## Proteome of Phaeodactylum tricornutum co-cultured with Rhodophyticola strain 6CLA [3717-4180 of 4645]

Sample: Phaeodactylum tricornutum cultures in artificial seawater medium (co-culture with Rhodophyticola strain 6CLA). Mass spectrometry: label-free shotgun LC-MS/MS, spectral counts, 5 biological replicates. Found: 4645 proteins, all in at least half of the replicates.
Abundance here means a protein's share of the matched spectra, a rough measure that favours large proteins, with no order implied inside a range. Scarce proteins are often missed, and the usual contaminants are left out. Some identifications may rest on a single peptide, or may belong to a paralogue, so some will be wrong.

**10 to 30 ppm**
gene_or_accession,name
2746667780,Ga0206392_0032 uncharacterized protein (DUF1330 family) [uncultured Rhodobacteriaceae sp. PT6CLA]
2746667800,Ga0206392_0052 hypothetical protein [uncultured Rhodobacteriaceae sp. PT6CLA]
2746667938,Ga0206392_0190 SSU ribosomal protein S6P [uncultured Rhodobacteriaceae sp. PT6CLA]
2746667979,Ga0206392_0231 DNA polymerase I [uncultured Rhodobacteriaceae sp. PT6CLA]
2746667983,Ga0206392_0235 pyruvate dehydrogenase E2 component (dihydrolipoamide acetyltransferase) [uncultured Rhodobacteriaceae sp. PT6CLA]
2746667986,Ga0206392_0238 pyruvate dehydrogenase E1 component alpha subunit [uncultured Rhodobacteriaceae sp. PT6CLA]
2746668045,Ga0206392_0297 bacterial translation initiation factor 3 (bIF-3) [uncultured Rhodobacteriaceae sp. PT6CLA]
2746668046,Ga0206392_0298 hypothetical protein [uncultured Rhodobacteriaceae sp. PT6CLA]
2746668068,Ga0206392_0320 Beta-barrel assembly machine subunit BamE [uncultured Rhodobacteriaceae sp. PT6CLA]
2746668089,Ga0206392_0341 citrate synthase [uncultured Rhodobacteriaceae sp. PT6CLA]
2746668133,Ga0206392_0385 CBS domain-containing protein [uncultured Rhodobacteriaceae sp. PT6CLA]
2746668135,Ga0206392_0387 peptidylprolyl isomerase [uncultured Rhodobacteriaceae sp. PT6CLA]
2746668165,Ga0206392_0417 alkanesulfonate monooxygenase [uncultured Rhodobacteriaceae sp. PT6CLA]
2746668182,Ga0206392_0434 maltose-binding protein /trehalose-binding protein /sucrose-binding protein [uncultured Rhodobacteriaceae sp. PT6CLA]
2746668338,Ga0206392_0590 phosphate ABC transporter substrate-binding protein (PhoT family) [uncultured Rhodobacteriaceae sp. PT6CLA]
2746668391,Ga0206392_0643 hypothetical protein [uncultured Rhodobacteriaceae sp. PT6CLA]
2746668608,Ga0206392_0860 DNA-binding protein [uncultured Rhodobacteriaceae sp. PT6CLA]
2746668747,Ga0206392_0999 leucyl aminopeptidase [uncultured Rhodobacteriaceae sp. PT6CLA]
2746668754,Ga0206392_1006 uncharacterized protein DUF4167 [uncultured Rhodobacteriaceae sp. PT6CLA]
2746668792,Ga0206392_1044 arginyl-tRNA synthetase [uncultured Rhodobacteriaceae sp. PT6CLA]
2746668816,Ga0206392_1068 choline dehydrogenase-like flavoprotein [uncultured Rhodobacteriaceae sp. PT6CLA]
2746668964,Ga0206392_1216 biotin carboxyl carrier protein [uncultured Rhodobacteriaceae sp. PT6CLA]
2746669100,Ga0206392_1352 ATP-dependent Clp protease ATP-binding subunit ClpX [uncultured Rhodobacteriaceae sp. PT6CLA]
2746669205,Ga0206392_1457 NADH dehydrogenase subunit M [uncultured Rhodobacteriaceae sp. PT6CLA]
2746669213,Ga0206392_1465 NADH dehydrogenase subunit G [uncultured Rhodobacteriaceae sp. PT6CLA]
2746669275,Ga0206392_1527 translation elongation factor P (EF-P) [uncultured Rhodobacteriaceae sp. PT6CLA]
2746669365,Ga0206392_1617 CarD family transcriptional regulator [uncultured Rhodobacteriaceae sp. PT6CLA]
2746669384,Ga0206392_1636 biotin carboxyl carrier protein /biotin carboxylase [uncultured Rhodobacteriaceae sp. PT6CLA]
2746669527,Ga0206392_1779 amino acid/amide ABC transporter substrate-binding protein (HAAT family) [uncultured Rhodobacteriaceae sp. PT6CLA]
2746669748,Ga0206392_2000 adenylate kinase [uncultured Rhodobacteriaceae sp. PT6CLA]
2746669808,Ga0206392_2060 carbohydrate ABC transporter ATP-binding protein (CUT1 family) [uncultured Rhodobacteriaceae sp. PT6CLA]
2746669823,Ga0206392_2075 cytochrome c oxidase cbb3-type subunit 3 [uncultured Rhodobacteriaceae sp. PT6CLA]
2746669827,Ga0206392_2079 universal stress protein family protein [uncultured Rhodobacteriaceae sp. PT6CLA]
2746669858,Ga0206392_2110 hypothetical protein [uncultured Rhodobacteriaceae sp. PT6CLA]
2746669935,Ga0206392_2187 regulator of protease activity HflC (stomatin/prohibitin superfamily) [uncultured Rhodobacteriaceae sp. PT6CLA]
2746670064,Ga0206392_2316 uncharacterized protein (TIGR02231 family) [uncultured Rhodobacteriaceae sp. PT6CLA]
2746670114,Ga0206392_2366 argininosuccinate synthase [uncultured Rhodobacteriaceae sp. PT6CLA]
2746670120,Ga0206392_2372 dihydroxy-acid dehydratase [uncultured Rhodobacteriaceae sp. PT6CLA]
2746670149,Ga0206392_2401 predicted lipid-binding transport protein (Tim44 family) [uncultured Rhodobacteriaceae sp. PT6CLA]
2746670151,Ga0206392_2403 protein translocase subunit secB [uncultured Rhodobacteriaceae sp. PT6CLA]
2746670228,Ga0206392_2480 penicillin-binding protein 1C [uncultured Rhodobacteriaceae sp. PT6CLA]
2746670310,Ga0206392_2562 L-alanine-DL-glutamate epimerase-like enolase superfamily enzyme [uncultured Rhodobacteriaceae sp. PT6CLA]
2746670346,Ga0206392_2598 response regulator receiver protein [uncultured Rhodobacteriaceae sp. PT6CLA]
2746670368,Ga0206392_2620 hypothetical protein [uncultured Rhodobacteriaceae sp. PT6CLA]
2746670390,Ga0206392_2642 sulfopyruvate decarboxylase subunit alpha [uncultured Rhodobacteriaceae sp. PT6CLA]
2746670486,Ga0206392_2738 3-isopropylmalate dehydrogenase [uncultured Rhodobacteriaceae sp. PT6CLA]
2746670515,Ga0206392_2767 pyruvate kinase [uncultured Rhodobacteriaceae sp. PT6CLA]
2746670642,Ga0206392_2894 LSU ribosomal protein L10P [uncultured Rhodobacteriaceae sp. PT6CLA]
2746670659,Ga0206392_2911 LSU ribosomal protein L22P [uncultured Rhodobacteriaceae sp. PT6CLA]
2746670675,Ga0206392_2927 LSU ribosomal protein L30P [uncultured Rhodobacteriaceae sp. PT6CLA]
2746670679,Ga0206392_2931 adenylate kinase [uncultured Rhodobacteriaceae sp. PT6CLA]
2746670751,Ga0206392_3003 capsular polysaccharide transport system permease protein [uncultured Rhodobacteriaceae sp. PT6CLA]
2746670879,Ga0206392_3131 3-hydroxyisobutyrate dehydrogenase [uncultured Rhodobacteriaceae sp. PT6CLA]
2746670945,Ga0206392_3197 transcriptional repressor NrdR [uncultured Rhodobacteriaceae sp. PT6CLA]
2746670957,Ga0206392_3209 alkaline phosphatase [uncultured Rhodobacteriaceae sp. PT6CLA]
2746670999,Ga0206392_3251 ATP-dependent Clp protease ATP-binding subunit ClpA [uncultured Rhodobacteriaceae sp. PT6CLA]
2746671018,"Ga0206392_3270 2',3'-cyclic-nucleotide 2'-phosphodiesterase/3'-nucleotidase [uncultured Rhodobacteriaceae sp. PT6CLA]"
2746671019,Ga0206392_3271 manganese-dependent inorganic pyrophosphatase [uncultured Rhodobacteriaceae sp. PT6CLA]
2746671036,Ga0206392_3288 sulfate adenylyltransferase [uncultured Rhodobacteriaceae sp. PT6CLA]
2746671166,Ga0206392_3418 amino acid ABC transporter substrate-binding protein (PAAT family) [uncultured Rhodobacteriaceae sp. PT6CLA]
2746671178,Ga0206392_3430 hypothetical protein [uncultured Rhodobacteriaceae sp. PT6CLA]
2746671181,Ga0206392_3433 NADPH-glutathione reductase [uncultured Rhodobacteriaceae sp. PT6CLA]
2746671382,Ga0206392_3634 formate dehydrogenase iron-sulfur subunit [uncultured Rhodobacteriaceae sp. PT6CLA]
2746671388,Ga0206392_3640 tungstate transport system substrate-binding protein [uncultured Rhodobacteriaceae sp. PT6CLA]
2746671414,Ga0206392_3667 hypothetical protein [uncultured Rhodobacteriaceae sp. PT6CLA]
ADH_1,Alcohol dehydrogenase {ECO:0000313
ADY18501.1,NADH dehydrogenase subunit 4 (mitochondrion)
ADY18516.1,ATPase subunit 8 (mitochondrion)
ADY18523.1,ribosomal protein S11 (mitochondrion)
ADY18532.1,cytochrome b (mitochondrion)
AP2SIGMA,Predicted protein {ECO:0000313
AP3DELTA,Predicted protein {ECO:0000313
APC11,Predicted protein {ECO:0000313
APC8,Predicted protein {ECO:0000313
CBP,Calcium binding protein {ECO:0000313
CK2_2,Predicted protein {ECO:0000313
CSN4,COP9 SigNalosome subunit 4 {ECO:0000313
CSN7,COP9 SigNalosome subunit 7 {ECO:0000313
CYN,Cyanate hydratase
FRU2,Frustulin 2 {ECO:0000313
GAPDH_3,Glyceraldehyde-3-phosphate dehydrogenase {ECO:0000256
GPT1,Glycerol-3-phosphate o-acyltransferase {ECO:0000313
HSP20,
Phatr3_draftJ1239.p1,Predicted protein {ECO:0000313
Phatr3_draftJ1331.p1,Predicted protein {ECO:0000313
Phatr3_draftJ1435.p1,Predicted protein {ECO:0000313
Phatr3_draftJ497.p1,
Phatr3_EG00040.p1,
Phatr3_EG00188.p1,
Phatr3_EG00225.p1,
Phatr3_EG00257.p1,
Phatr3_EG00322.p1,
Phatr3_EG00719.p1,
Phatr3_EG00788.p1,
Phatr3_EG00839.p1,
Phatr3_EG00841.p1,
Phatr3_EG01158.p1,
Phatr3_EG01177.p1,
Phatr3_EG01204.p1,
Phatr3_EG01374.p1,
Phatr3_EG01375.p1,
Phatr3_EG01516.p1,
Phatr3_EG01584.p1,
Phatr3_EG01585.p1,
Phatr3_EG01847.p1,
Phatr3_EG01873.p1,
Phatr3_EG01880.p1,
Phatr3_EG01916.p1,Predicted protein {ECO:0000313
Phatr3_EG02011.p1,
Phatr3_EG02097.p1,
Phatr3_EG02120.p1,Predicted protein {ECO:0000313
Phatr3_EG02126.p1,
Phatr3_EG02165.p1,
Phatr3_EG02197.p1,Predicted protein {ECO:0000313
Phatr3_EG02245.p1,Predicted protein {ECO:0000313
Phatr3_EG02249.p1,Predicted protein {ECO:0000313
Phatr3_EG02252.p1,Predicted protein {ECO:0000313
Phatr3_EG02293.p1,Acetyl-coenzyme A synthetase {ECO:0000313
Phatr3_EG02301.p1,Predicted protein {ECO:0000313
Phatr3_EG02317.p1,
Phatr3_EG02369.p1,Predicted protein {ECO:0000313
Phatr3_EG02381.p1,"3,4-dihydroxy-2-butanone 4-phosphate synthase {ECO:0000256"
Phatr3_EG02397.p1,Predicted protein {ECO:0000313
Phatr3_EG02422.p1,Myosin C {ECO:0000313
Phatr3_EG02440.p1,Predicted protein {ECO:0000313
Phatr3_EG02530.p1,Predicted protein {ECO:0000313
Phatr3_EG02631.p1,
Phatr3_EG02647.p1,Predicted protein {ECO:0000313
Phatr3_J10122.p1,Predicted protein {ECO:0000313
Phatr3_J10356.p1,
Phatr3_J10805.p1,Predicted protein {ECO:0000313
Phatr3_J10896.p1,Predicted protein {ECO:0000313
Phatr3_J11116.p1,Predicted protein {ECO:0000313
Phatr3_J11126.p1,Predicted protein {ECO:0000313
Phatr3_J11273.p1,
Phatr3_J11336.p1,
Phatr3_J11368.p1,
Phatr3_J11559.p1,Nad-dependent epimerase/dehydratase {ECO:0000313
Phatr3_J11720.p1,Predicted protein {ECO:0000313
Phatr3_J12309.p1,Predicted protein {ECO:0000313
Phatr3_J12339.p1,
Phatr3_J12378.p1,Predicted protein {ECO:0000313
Phatr3_J12662.p1,Predicted protein {ECO:0000313
Phatr3_J12868.p1,Predicted protein {ECO:0000313
Phatr3_J13001.p1,Predicted protein {ECO:0000313
Phatr3_J13167.p1,Predicted protein {ECO:0000313
Phatr3_J13476.p1,Predicted protein {ECO:0000313
Phatr3_J13581.p1,DNA topoisomerase 2 {ECO:0000256
Phatr3_J13944.p1,Predicted protein {ECO:0000313
Phatr3_J14002.p1,
Phatr3_J14054.p1,Predicted protein {ECO:0000313
Phatr3_J14255.p1,Predicted protein {ECO:0000313
Phatr3_J14322.p1,Predicted protein {ECO:0000313
Phatr3_J14572.p1,Predicted protein {ECO:0000313
Phatr3_J14767.p1,Predicted protein {ECO:0000313
Phatr3_J14998.p1,
Phatr3_J15125.p1,Predicted protein {ECO:0000313
Phatr3_J15563.p1,Predicted protein {ECO:0000313
Phatr3_J1598.p1,
Phatr3_J16018.p1,Predicted protein {ECO:0000313
Phatr3_J16065.p1,Predicted protein {ECO:0000313
Phatr3_J16157.p1,Predicted protein {ECO:0000313
Phatr3_J16807.p1,Predicted protein {ECO:0000313
Phatr3_J17048.p1,Predicted protein {ECO:0000313
Phatr3_J17794.p1,
Phatr3_J18096.p1,Predicted protein {ECO:0000313
Phatr3_J18128.p1,Predicted protein {ECO:0000313
Phatr3_J18551.p1,
Phatr3_J18826.p1,
Phatr3_J19692.p1,Predicted protein {ECO:0000313
Phatr3_J20026.p1,
Phatr3_J20905.p1,Predicted protein {ECO:0000313
Phatr3_J21147.p1,
Phatr3_J21456.p1,
Phatr3_J21982.p1,
Phatr3_J22703.p1,Predicted protein {ECO:0000313
Phatr3_J2271.p1,
Phatr3_J23472.p1,
Phatr3_J23557.p1,Predicted protein {ECO:0000313
Phatr3_J23913.p1,Acetyl-coa c-acetyltransferase {ECO:0000313
Phatr3_J24439.p1,Predicted protein {ECO:0000313
Phatr3_J24547.p1,Predicted protein {ECO:0000313
Phatr3_J24792.p1,Queuine tRNA-ribosyltransferase {ECO:0000256
Phatr3_J2607.p1,
Phatr3_J26742.p1,Beta-glucosidase {ECO:0000313
Phatr3_J26952.p1,Ferrochelatase {ECO:0000256
Phatr3_J27639.p1,Predicted protein {ECO:0000313
Phatr3_J29861.p1,
Phatr3_J30140.p1,Predicted protein {ECO:0000313
Phatr3_J30502.p1,Predicted protein {ECO:0000313
Phatr3_J30638.p1,
Phatr3_J30786.p1,Xylose isomerase {ECO:0000256
Phatr3_J30823.p1,Predicted protein {ECO:0000313
Phatr3_J31068.p1,
Phatr3_J31725.p1,Predicted protein {ECO:0000313
Phatr3_J31763.p1,Predicted protein {ECO:0000313
Phatr3_J31810.p1,Predicted protein {ECO:0000313
Phatr3_J32094.p1,Predicted protein {ECO:0000313
Phatr3_J32665.p1,Predicted protein {ECO:0000313
Phatr3_J32902.p1,
Phatr3_J33045.p1,Predicted protein {ECO:0000313
Phatr3_J33189.p1,Predicted protein {ECO:0000313
Phatr3_J33427.p1,Predicted protein {ECO:0000313
Phatr3_J33499.p1,Predicted protein {ECO:0000313
Phatr3_J34060.p1,Predicted protein {ECO:0000313
Phatr3_J34280.p1,Predicted protein {ECO:0000313
Phatr3_J34514.p1,Predicted protein {ECO:0000313
Phatr3_J34639.p1,Predicted protein {ECO:0000313
Phatr3_J34746.p1,Predicted protein {ECO:0000313
Phatr3_J34822.p1,Predicted protein {ECO:0000313
Phatr3_J34991.p1,Predicted protein {ECO:0000313
Phatr3_J35058.p1,Predicted protein {ECO:0000313
Phatr3_J35118.p1,Predicted protein {ECO:0000313
Phatr3_J35233.p1,Predicted protein {ECO:0000313
Phatr3_J35336.p1,Predicted protein {ECO:0000313
Phatr3_J35647.p1,Predicted protein {ECO:0000313
Phatr3_J36098.p1,Predicted protein {ECO:0000313
Phatr3_J3621.p1,
Phatr3_J36880.p1,Predicted protein {ECO:0000313
Phatr3_J37201.p1,Predicted protein {ECO:0000313
Phatr3_J37223.p1,Predicted protein {ECO:0000313
Phatr3_J37532.p1,Predicted protein {ECO:0000313
Phatr3_J37758.p1,
Phatr3_J38277.p1,Predicted protein {ECO:0000313
Phatr3_J38283.p1,Predicted protein {ECO:0000313
Phatr3_J38511.p1,Predicted protein {ECO:0000313
Phatr3_J38662.p1,Predicted protein {ECO:0000313
Phatr3_J38916.p1,Predicted protein {ECO:0000313
Phatr3_J38931.p1,Predicted protein {ECO:0000313
Phatr3_J39127.p1,Predicted protein {ECO:0000313
Phatr3_J39274.p1,Predicted protein {ECO:0000313
Phatr3_J3940.p1,Predicted protein {ECO:0000313
Phatr3_J39474.p1,Gag-pol polyprotein {ECO:0000313
Phatr3_J39710.p1,Predicted protein {ECO:0000313
Phatr3_J40303.p1,Predicted protein {ECO:0000313
Phatr3_J40325.p1,Predicted protein {ECO:0000313
Phatr3_J40416.p1,Predicted protein {ECO:0000313
Phatr3_J40606.p1,Predicted protein {ECO:0000313
Phatr3_J4127.p1,
Phatr3_J41947.p1,Predicted protein {ECO:0000313
Phatr3_J42428.p1,Predicted protein {ECO:0000313
Phatr3_J42464.p1,Predicted protein {ECO:0000313
Phatr3_J42548.p1,Predicted protein {ECO:0000313
Phatr3_J42638.p1,Predicted protein {ECO:0000313
Phatr3_J42701.p1,Predicted protein {ECO:0000313
Phatr3_J42787.p1,Predicted protein {ECO:0000313
Phatr3_J42896.p1,Predicted protein {ECO:0000313
Phatr3_J42918.p1,Predicted protein {ECO:0000313
Phatr3_J42926.p1,Predicted protein {ECO:0000313
Phatr3_J42934.p1,Arylsulfatase {ECO:0000313
Phatr3_J42940.p1,Predicted protein {ECO:0000313
Phatr3_J43043.p1,Predicted protein {ECO:0000313
Phatr3_J43088.p1,Predicted protein {ECO:0000313
Phatr3_J43103.p1,Predicted protein {ECO:0000313
Phatr3_J43105.p1,Predicted protein {ECO:0000313
Phatr3_J43165.p1,Predicted protein {ECO:0000313
Phatr3_J43311.p1,Predicted protein {ECO:0000313
Phatr3_J43317.p1,Predicted protein {ECO:0000313
Phatr3_J43370.p1,Predicted protein {ECO:0000313
Phatr3_J43373.p1,Predicted protein {ECO:0000313
Phatr3_J43434.p1,Predicted protein {ECO:0000313
Phatr3_J43467.p1,Predicted protein {ECO:0000313
Phatr3_J43482.p1,Predicted protein {ECO:0000313
Phatr3_J43493.p1,Predicted protein {ECO:0000313
Phatr3_J43539.p1,Predicted protein {ECO:0000313
Phatr3_J43563.p1,Predicted protein {ECO:0000313
Phatr3_J43615.p1,Predicted protein {ECO:0000313
Phatr3_J43683.p1,Predicted protein {ECO:0000313
Phatr3_J43685.p1,Predicted protein {ECO:0000313
Phatr3_J43692.p1,Predicted protein {ECO:0000313
Phatr3_J43742.p1,Predicted protein {ECO:0000313
Phatr3_J43745.p1,Predicted protein {ECO:0000313
Phatr3_J43750.p1,Predicted protein {ECO:0000313
Phatr3_J43759.p1,Predicted protein {ECO:0000313
Phatr3_J43819.p1,Predicted protein {ECO:0000313
Phatr3_J43826.p1,
Phatr3_J43886.p1,Predicted protein {ECO:0000313
Phatr3_J43940.p1,Predicted protein {ECO:0000313
Phatr3_J43957.p1,Predicted protein {ECO:0000313
Phatr3_J43978.p1,Predicted protein {ECO:0000313
Phatr3_J43981.p1,Predicted protein {ECO:0000313
Phatr3_J44011.p1,Predicted protein {ECO:0000313
Phatr3_J44037.p1,Predicted protein {ECO:0000313
Phatr3_J44042.p1,Predicted protein {ECO:0000313
Phatr3_J44066.p1,Predicted protein {ECO:0000313
Phatr3_J44084.p1,Predicted protein {ECO:0000313
Phatr3_J44122.p1,Predicted protein {ECO:0000313
Phatr3_J44124.p1,Predicted protein {ECO:0000313
Phatr3_J44172.p1,Predicted protein {ECO:0000313
Phatr3_J44296.p1,Predicted protein {ECO:0000313
Phatr3_J44369.p1,Predicted protein {ECO:0000313
Phatr3_J44437.p1,Predicted protein {ECO:0000313
Phatr3_J44439.p1,Predicted protein {ECO:0000313
Phatr3_J44441.p1,Predicted protein {ECO:0000313
Phatr3_J44492.p1,Predicted protein {ECO:0000313
Phatr3_J44515.p1,Predicted protein {ECO:0000313
Phatr3_J44520.p1,Predicted protein {ECO:0000313
Phatr3_J44591.p1,Predicted protein {ECO:0000313
Phatr3_J44632.p1,Predicted protein {ECO:0000313
Phatr3_J44638.p1,Predicted protein {ECO:0000313
Phatr3_J44646.p1,Predicted protein {ECO:0000313
Phatr3_J44692.p1,Predicted protein {ECO:0000313
Phatr3_J44784.p1,Predicted protein {ECO:0000313
Phatr3_J44809.p1,Predicted protein {ECO:0000313
Phatr3_J44863.p1,Predicted protein {ECO:0000313
Phatr3_J44886.p1,Predicted protein {ECO:0000313
Phatr3_J44970.p1,Predicted protein {ECO:0000313
Phatr3_J45003.p1,Predicted protein {ECO:0000313
Phatr3_J45033.p1,Predicted protein {ECO:0000313
Phatr3_J45054.p1,Predicted protein {ECO:0000313
Phatr3_J45073.p1,Predicted protein {ECO:0000313
Phatr3_J45104.p1,Predicted protein {ECO:0000313
Phatr3_J45135.p1,Predicted protein {ECO:0000313
Phatr3_J45154.p1,Predicted protein {ECO:0000313
Phatr3_J45236.p1,Predicted protein {ECO:0000313
Phatr3_J45278.p1,Predicted protein {ECO:0000313
Phatr3_J45355.p1,Predicted protein {ECO:0000313
Phatr3_J45439.p1,Predicted protein {ECO:0000313
Phatr3_J45518.p1,Predicted protein {ECO:0000313
Phatr3_J45524.p1,Predicted protein {ECO:0000313
Phatr3_J45587.p1,Predicted protein {ECO:0000313
Phatr3_J45659.p1,Predicted protein {ECO:0000313
Phatr3_J45703.p1,
Phatr3_J45822.p1,Predicted protein {ECO:0000313
Phatr3_J45840.p1,Predicted protein {ECO:0000313
Phatr3_J45841.p1,Predicted protein {ECO:0000313
Phatr3_J45913.p1,Predicted protein {ECO:0000313
Phatr3_J45915.p1,Predicted protein {ECO:0000313
Phatr3_J45919.p1,Predicted protein {ECO:0000313
Phatr3_J45937.p1,Predicted protein {ECO:0000313
Phatr3_J45969.p1,Predicted protein {ECO:0000313
Phatr3_J46005.p1,Predicted protein {ECO:0000313
Phatr3_J46022.p1,Predicted protein {ECO:0000313
Phatr3_J4604.p1,Predicted protein {ECO:0000313
Phatr3_J46053.p1,Predicted protein {ECO:0000313
Phatr3_J46105.p1,Predicted protein {ECO:0000313
Phatr3_J46123.p1,Palmitoyltransferase {ECO:0000256
Phatr3_J46182.p1,
Phatr3_J46199.p1,Predicted protein {ECO:0000313
Phatr3_J46291.p1,Predicted protein {ECO:0000313
Phatr3_J46446.p1,Predicted protein {ECO:0000313
Phatr3_J46461.p1,Predicted protein {ECO:0000313
Phatr3_J46571.p1,
Phatr3_J46597.p1,Predicted protein {ECO:0000313
Phatr3_J46618.p1,Predicted protein {ECO:0000313
Phatr3_J46645.p1,Predicted protein {ECO:0000313
Phatr3_J46673.p1,Predicted protein {ECO:0000313
Phatr3_J46743.p1,Predicted protein {ECO:0000313
Phatr3_J46852.p1,Predicted protein {ECO:0000313
Phatr3_J46877.p1,Predicted protein {ECO:0000313
Phatr3_J46926.p1,Predicted protein {ECO:0000313
Phatr3_J46983.p1,Predicted protein {ECO:0000313
Phatr3_J47015.p1,Predicted protein {ECO:0000313
Phatr3_J47017.p1,Predicted protein {ECO:0000313
Phatr3_J47060.p1,Predicted protein {ECO:0000313
Phatr3_J4708.p1,Predicted protein {ECO:0000313
Phatr3_J47093.p1,Predicted protein {ECO:0000313
Phatr3_J47187.p1,Predicted protein {ECO:0000313
Phatr3_J47247.p1,Predicted protein {ECO:0000313
Phatr3_J47293.p1,Predicted protein {ECO:0000313
Phatr3_J47335.p1,
Phatr3_J47364.p1,Predicted protein {ECO:0000313
Phatr3_J47370.p1,Predicted protein {ECO:0000313
Phatr3_J47410.p1,Predicted protein {ECO:0000313
Phatr3_J47579.p1,Predicted protein {ECO:0000313
Phatr3_J47607.p1,Predicted protein {ECO:0000313
Phatr3_J47656.p1,
Phatr3_J47720.p1,Predicted protein {ECO:0000313
Phatr3_J47730.p1,Predicted protein {ECO:0000313
Phatr3_J47740.p1,Ribosomal protein L34 {ECO:0000256
Phatr3_J47742.p1,Predicted protein {ECO:0000313
Phatr3_J47824.p1,Predicted protein {ECO:0000313
Phatr3_J47908.p1,Predicted protein {ECO:0000313
Phatr3_J47982.p1,Predicted protein {ECO:0000313
Phatr3_J47992.p1,Predicted protein {ECO:0000313
Phatr3_J48146.p1,Predicted protein {ECO:0000313
Phatr3_J48157.p1,Predicted protein {ECO:0000313
Phatr3_J48237.p1,Predicted protein {ECO:0000313
Phatr3_J48248.p1,Predicted protein {ECO:0000313
Phatr3_J48279.p1,Predicted protein {ECO:0000313
Phatr3_J48292.p1,Predicted protein {ECO:0000313
Phatr3_J48300.p1,Predicted protein {ECO:0000313
Phatr3_J48308.p1,Predicted protein {ECO:0000313
Phatr3_J48348.p1,Predicted protein {ECO:0000313
Phatr3_J48427.p1,Predicted protein {ECO:0000313
Phatr3_J48590.p1,Predicted protein {ECO:0000313
Phatr3_J48702.p1,Predicted protein {ECO:0000313
Phatr3_J48731.p1,
Phatr3_J48851.p1,Predicted protein {ECO:0000313
Phatr3_J49022.p1,Predicted protein {ECO:0000313
Phatr3_J49068.p1,Predicted protein {ECO:0000313
Phatr3_J49220.p1,Predicted protein {ECO:0000313
Phatr3_J49243.p1,Predicted protein {ECO:0000313
Phatr3_J49244.p1,Predicted protein {ECO:0000313
Phatr3_J49279.p1,Predicted protein {ECO:0000313
Phatr3_J49296.p1,Predicted protein {ECO:0000313
Phatr3_J49367.p1,Predicted protein {ECO:0000313
Phatr3_J49387.p1,Predicted protein {ECO:0000313
Phatr3_J49398.p1,Predicted protein {ECO:0000313
Phatr3_J49414.p1,Predicted protein {ECO:0000313
Phatr3_J49435.p1,Predicted protein {ECO:0000313
Phatr3_J49520.p1,Predicted protein {ECO:0000313
Phatr3_J49576.p1,Predicted protein {ECO:0000313
Phatr3_J49627.p1,Predicted protein {ECO:0000313
Phatr3_J49635.p1,Predicted protein {ECO:0000313
Phatr3_J49670.p1,Predicted protein {ECO:0000313
Phatr3_J49672.p1,Predicted protein {ECO:0000313
Phatr3_J49718.p1,Predicted protein {ECO:0000313
Phatr3_J49800.p1,Histone deacetylase {ECO:0000256
Phatr3_J49883.p1,Predicted protein {ECO:0000313
Phatr3_J49905.p1,Predicted protein {ECO:0000313
Phatr3_J50048.p1,Predicted protein {ECO:0000313
Phatr3_J50058.p1,Predicted protein {ECO:0000313
Phatr3_J50263.p1,Predicted protein {ECO:0000313
Phatr3_J50292.p1,Galectin {ECO:0000256
Phatr3_J50434.p1,Predicted protein {ECO:0000313
Phatr3_J50435.p1,Predicted protein {ECO:0000313
Phatr3_J50465.p1,Predicted protein {ECO:0000313
Phatr3_J50556.p1,Predicted protein {ECO:0000313
Phatr3_J50598.p1,Predicted protein {ECO:0000313
Phatr3_J51114.p1,Predicted protein {ECO:0000313
Phatr3_J51232.p1,Predicted protein {ECO:0000313
Phatr3_J51412.p1,
Phatr3_J52094.p1,
Phatr3_J52367.p1,
Phatr3_J54435.p1,Predicted protein {ECO:0000313
Phatr3_J54726.p1,Anti-viral guanylate-binding protein {ECO:0000313
Phatr3_J54920.p1,Predicted protein {ECO:0000313
Phatr3_J55073.p1,Predicted protein {ECO:0000313
Phatr3_J55138.p1,Cell surface protein {ECO:0000313
Phatr3_J5720.p1,Predicted protein {ECO:0000313
Phatr3_J5857.p1,Predicted protein {ECO:0000313
Phatr3_J6052.p1,Predicted protein {ECO:0000313
Phatr3_J6151.p1,Proteasome subunit beta type {ECO:0000256
Phatr3_J6433.p1,Predicted protein {ECO:0000313
Phatr3_J6586.p1,Predicted protein {ECO:0000313
Phatr3_J6732.p1,Predicted protein {ECO:0000313
Phatr3_J7072.p1,Predicted protein {ECO:0000313
Phatr3_J7848.p1,Predicted protein {ECO:0000313
Phatr3_J7934.p1,Predicted protein {ECO:0000313
Phatr3_J8891.p1,Predicted protein {ECO:0000313
Phatr3_J8970.p1,Predicted protein {ECO:0000313
Phatr3_J8996.p1,
Phatr3_J9197.p1,Predicted protein {ECO:0000313
Phatr3_J9235.p1,DNA-directed RNA polymerase {ECO:0000256
Phatr3_J9388.p1,
Phatr3_J9446.p1,
Phatr3_J9576.p1,Predicted protein {ECO:0000313
Phatr3_J9612.p1,Predicted protein {ECO:0000313
Phatr3_J9983.p1,Predicted protein {ECO:0000313
Phatr3_J9984.p1,Predicted protein {ECO:0000313
psaJ,Photosystem I reaction center subunit IX
PT-BUB3,WD40 mitotic checkpoint-like protein similar to spleen mitotic checkpoint BUB3 {ECO:0000313
PTBZIP13,Predicted protein {ECO:0000313
RFC4,Predicted protein {ECO:0000313
RFC5,Predicted protein {ECO:0000313
rpl34,Large ribosomal subunit protein bL34c
SAR1B,Predicted protein {ECO:0000313
SLC4A_1,Predicted protein {ECO:0000313
SQD2,"Glycosyl transferase, group 1 {ECO:0000313"
SSD1,Succinate semialdehyde dehydrogenase {ECO:0000313
TRD2,
TRD4,
VDL1,Precursor of protein violaxanthin deepoxidase-like protein {ECO:0000313